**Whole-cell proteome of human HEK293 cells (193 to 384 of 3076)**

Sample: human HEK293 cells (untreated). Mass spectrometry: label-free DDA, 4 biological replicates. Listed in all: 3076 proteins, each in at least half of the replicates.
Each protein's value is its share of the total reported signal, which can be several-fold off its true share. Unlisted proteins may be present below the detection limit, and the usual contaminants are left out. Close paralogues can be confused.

Rank,Symbol,Protein,Amount (ppm)
193,PHPT1,14 kDa phosphohistidine phosphatase,1000
194,TMPO,"Lamina-associated polypeptide 2, isoform alpha",1000
195,RPL19,Large ribosomal subunit protein eL19,1000
196,RPL5,Large ribosomal subunit protein uL18,990
197,RPN1,Dolichyl-diphosphooligosaccharide--protein glycosyltransferase subunit 1,990
198,NONO,Non-POU domain-containing octamer-binding protein,980
199,RAB6A,Ras-related protein Rab-6A,980
200,PSMA2,Proteasome subunit alpha type-2,970
201,PARK7,Parkinson disease protein 7,960
202,GANAB,Neutral alpha-glucosidase AB,950
203,HPRT1,Hypoxanthine-guanine phosphoribosyltransferase,950
204,ILF2,Interleukin enhancer-binding factor 2,940
205,YWHAB,14-3-3 protein beta/alpha,940
206,IMPDH2,Inosine-5'-monophosphate dehydrogenase 2,930
207,U2AF1/U2AF1L4,Splicing factor U2AF 35 kDa subunit,930
208,VDAC2,Non-selective voltage-gated ion channel VDAC2,930
209,CHORDC1,Cysteine and histidine-rich domain-containing protein 1,930
210,PDIA3,Protein disulfide-isomerase A3,930
211,PSMB6,Proteasome subunit beta type-6,920
212,CS,"Citrate synthase, mitochondrial",920
213,VDAC1,Non-selective voltage-gated ion channel VDAC1,920
214,PTGES3,Prostaglandin E synthase 3,910
215,AHCY,Adenosylhomocysteinase,910
216,SLC1A5,Neutral amino acid transporter B(0),910
217,MSN,Moesin,910
218,TRIM28,Transcription intermediary factor 1-beta,910
219,ACTN4,Alpha-actinin-4,900
220,HSPH1,Heat shock protein 105 kDa,880
221,HSP90AB2P,Putative heat shock protein HSP 90-beta 2,880
222,UBE2L3,Ubiquitin-conjugating enzyme E2 L3,880
223,SNRPD1,Small nuclear ribonucleoprotein Sm D1,880
224,KPNA2,Importin subunit alpha-1,870
225,OLA1,Obg-like ATPase 1,860
226,PPIB,Peptidyl-prolyl cis-trans isomerase B,860
227,DDX3X/DDX3Y,ATP-dependent RNA helicase DDX3X,860
228,RPL30,Large ribosomal subunit protein eL30,860
229,AK2,"Adenylate kinase 2, mitochondrial",860
230,SUB1,Activated RNA polymerase II transcriptional coactivator p15,850
231,PSMA5,Proteasome subunit alpha type-5,850
232,ATP6V1E1,V-type proton ATPase subunit E 1,850
233,SRP14,Signal recognition particle 14 kDa protein,840
234,RPS18,Small ribosomal subunit protein uS13,840
235,SSR4,Translocon-associated protein subunit delta,840
236,ANP32B,Acidic leucine-rich nuclear phosphoprotein 32 family member B,840
237,PPP2R1A,Serine/threonine-protein phosphatase 2A 65 kDa regulatory subunit A alpha isoform,830
238,CSE1L,Exportin-2,830
239,TPT1,Translationally-controlled tumor protein,830
240,NASP,Nuclear autoantigenic sperm protein,830
241,GLRX3,Glutaredoxin-3,830
242,PDCD5,Programmed cell death protein 5,820
243,RPS11,Small ribosomal subunit protein uS17,820
244,PSMA4,Proteasome subunit alpha type-4,820
245,DBI,Acyl-CoA-binding protein,820
246,GART,Trifunctional purine biosynthetic protein adenosine-3,820
247,RPL28,Large ribosomal subunit protein eL28,810
248,TBCA,Tubulin-specific chaperone A,810
249,RBBP4,Histone-binding protein RBBP4,810
250,ACAT2,"Acetyl-CoA acetyltransferase, cytosolic",800
251,QARS1,Glutamine--tRNA ligase,800
252,CDC37,Hsp90 co-chaperone Cdc37,790
253,PA2G4,Proliferation-associated protein 2G4,790
254,HNRNPF,Heterogeneous nuclear ribonucleoprotein F,790
255,STMN1,Stathmin,790
256,MTHFD1,"C-1-tetrahydrofolate synthase, cytoplasmic",790
257,RPL14,Large ribosomal subunit protein eL14,790
258,PSMB7,Proteasome subunit beta type-7,790
259,PHB2,Prohibitin-2,780
260,EIF1,Eukaryotic translation initiation factor 1,780
261,NCL,Nucleolin,770
262,MRPL12,Large ribosomal subunit protein bL12m,770
263,VTA1,Vacuolar protein sorting-associated protein VTA1 homolog,770
264,AHSA1,Activator of 90 kDa heat shock protein ATPase homolog 1,770
265,PSAT1,Phosphoserine aminotransferase,770
266,SERPINH1,Serpin H1,760
267,KCTD12,BTB/POZ domain-containing protein KCTD12,760
268,RPS16,Small ribosomal subunit protein uS9,760
269,RPL10,Large ribosomal subunit protein uL16,760
270,NEDD8,Ubiquitin-like protein NEDD8,750
271,RAD23B,UV excision repair protein RAD23 homolog B,740
272,UBE2N/UBE2NL,Ubiquitin-conjugating enzyme E2 N,730
273,RPL8,Large ribosomal subunit protein uL2,730
274,U2AF2,Splicing factor U2AF 65 kDa subunit,730
275,RBM3,RNA-binding protein 3,730
276,PDIA4,Protein disulfide-isomerase A4,720
277,CBR1,Carbonyl reductase [NADPH] 1,720
278,YWHAG,14-3-3 protein gamma,720
279,LMNB1,Lamin-B1,720
280,RPL22L1,Ribosomal protein eL22-like,720
281,KHSRP,Far upstream element-binding protein 2,710
282,RBBP7,Histone-binding protein RBBP7,710
283,UQCRC1,"Cytochrome b-c1 complex subunit 1, mitochondrial",710
284,PPP1CA,Serine/threonine-protein phosphatase PP1-alpha catalytic subunit,710
285,CSTB,Cystatin-B,710
286,HSD17B10,3-hydroxyacyl-CoA dehydrogenase type-2,700
287,HINT1,Adenosine 5'-monophosphoramidase HINT1,700
288,PSMC3,26S proteasome regulatory subunit 6A,700
289,ACTR1A,Alpha-centractin,690
290,CDC42,Cell division control protein 42 homolog,690
291,RPS19,Small ribosomal subunit protein eS19,690
292,PSME3,Proteasome activator complex subunit 3,690
293,DDX5,Probable ATP-dependent RNA helicase DDX5,680
294,ALYREF,THO complex subunit 4,680
295,RPL38,Large ribosomal subunit protein eL38,680
296,GDI2,Rab GDP dissociation inhibitor beta,680
297,SF3A1,Splicing factor 3A subunit 1,670
298,OAT,"Ornithine aminotransferase, mitochondrial",670
299,PGRMC1,Membrane-associated progesterone receptor component 1,670
300,RPL7A,Large ribosomal subunit protein eL8,670
301,PCMT1,Protein-L-isoaspartate(D-aspartate) O-methyltransferase,660
302,TPM4,Tropomyosin alpha-4 chain,660
303,LRRC59,Leucine-rich repeat-containing protein 59,660
304,CLIC1,Chloride intracellular channel protein 1,650
305,SFXN1,Sideroflexin-1,650
306,RRM1,Ribonucleoside-diphosphate reductase large subunit,650
307,GMPS,GMP synthase [glutamine-hydrolyzing],650
308,ACLY,ATP-citrate synthase,650
309,PGD,"6-phosphogluconate dehydrogenase, decarboxylating",650
310,RPS8,Small ribosomal subunit protein eS8,640
311,CLTC,Clathrin heavy chain 1,640
312,EZR,Ezrin,640
313,SNRPE,Small nuclear ribonucleoprotein E,640
314,ABCE1,ATP-binding cassette sub-family E member 1,630
315,IPO7,Importin-7,630
316,RPL37A,Large ribosomal subunit protein eL43,630
317,UCHL1,Ubiquitin carboxyl-terminal hydrolase isozyme L1,630
318,ETFA,"Electron transfer flavoprotein subunit alpha, mitochondrial",630
319,AKR1B1,Aldo-keto reductase family 1 member B1,630
320,MAP4,Microtubule-associated protein 4,630
321,GARS1,Glycine--tRNA ligase,620
322,SSR1,Translocon-associated protein subunit alpha,620
323,YBX1,Y-box-binding protein 1,620
324,HNRNPA0,Heterogeneous nuclear ribonucleoprotein A0,620
325,FABP5,Fatty acid-binding protein 5,620
326,TIMM13,Mitochondrial import inner membrane translocase subunit Tim13,620
327,STOML2,"Stomatin-like protein 2, mitochondrial",610
328,TMSB10,Thymosin beta-10,610
329,COX5A,"Cytochrome c oxidase subunit 5A, mitochondrial",610
330,PDCD6IP,Programmed cell death 6-interacting protein,610
331,ACO2,"Aconitate hydratase, mitochondrial",610
332,CLNS1A,Methylosome subunit pICln,610
333,RPS27,Small ribosomal subunit protein eS27,610
334,RPL18A,Large ribosomal subunit protein eL20,610
335,G3BP2,Ras GTPase-activating protein-binding protein 2,610
336,MAPRE1,Microtubule-associated protein RP/EB family member 1,600
337,SEC61G,Protein transport protein Sec61 subunit gamma,600
338,TARS1,"Threonine--tRNA ligase 1, cytoplasmic",600
339,SNRPD3,Small nuclear ribonucleoprotein Sm D3,600
340,MAT2A,S-adenosylmethionine synthase isoform type-2,600
341,MTPN,Myotrophin,600
342,EIF1AX/EIF1AY,"Eukaryotic translation initiation factor 1A, X-chromosomal",600
343,SND1,Staphylococcal nuclease domain-containing protein 1,590
344,RCC2,Protein RCC2,590
345,PSMA7,Proteasome subunit alpha type-7,590
346,PSMA6,Proteasome subunit alpha type-6,590
347,LBR,Delta(14)-sterol reductase LBR,590
348,PRDX5,"Peroxiredoxin-5, mitochondrial",590
349,SEPTIN2,Septin-2,580
350,NUTF2,Nuclear transport factor 2,580
351,HACD3,Very-long-chain (3R)-3-hydroxyacyl-CoA dehydratase 3,580
352,TARDBP,TAR DNA-binding protein 43,580
353,CAPRIN1,Caprin-1,580
354,PRPS1,Ribose-phosphate pyrophosphokinase 1,580
355,HNRNPC/HNRNPCL4/HNRNPCL1/…,Heterogeneous nuclear ribonucleoproteins C1/C2,580
356,USP5,Ubiquitin carboxyl-terminal hydrolase 5,570
357,SHMT2,"Serine hydroxymethyltransferase, mitochondrial",570
358,STRAP,Serine-threonine kinase receptor-associated protein,570
359,RPL6,Large ribosomal subunit protein eL6,570
360,PDLIM1,PDZ and LIM domain protein 1,570
361,TPR,Nucleoprotein TPR,560
362,SLC3A2,Amino acid transporter heavy chain SLC3A2,560
363,LCP1,Plastin-2,560
364,AARS1,"Alanine--tRNA ligase, cytoplasmic",560
365,PFDN5,Prefoldin subunit 5,560
366,NAXE,NAD(P)H-hydrate epimerase,560
367,H3C15,Histone H3.2,560
368,HADH,"Hydroxyacyl-coenzyme A dehydrogenase, mitochondrial",560
369,FKBP1A,Peptidyl-prolyl cis-trans isomerase FKBP1A,550
370,TALDO1,Transaldolase,550
371,PSPC1,Paraspeckle component 1,550
372,RAB11B,Ras-related protein Rab-11B,550
373,CYCS,Cytochrome c,550
374,PSMD14,26S proteasome non-ATPase regulatory subunit 14,550
375,TRAP1,"Heat shock protein 75 kDa, mitochondrial",550
376,PSMB3,Proteasome subunit beta type-3,550
377,ATP5MF,"ATP synthase F(0) complex subunit f, mitochondrial",550
378,FKBP4,Peptidyl-prolyl cis-trans isomerase FKBP4,550
379,PSMD12,26S proteasome non-ATPase regulatory subunit 12,540
380,FUBP1,Far upstream element-binding protein 1,540
381,CAP1,Adenylyl cyclase-associated protein 1,540
382,PPIH,Peptidyl-prolyl cis-trans isomerase H,540
383,ETF1,Eukaryotic peptide chain release factor subunit 1,540
384,PRMT1,Protein arginine N-methyltransferase 1,530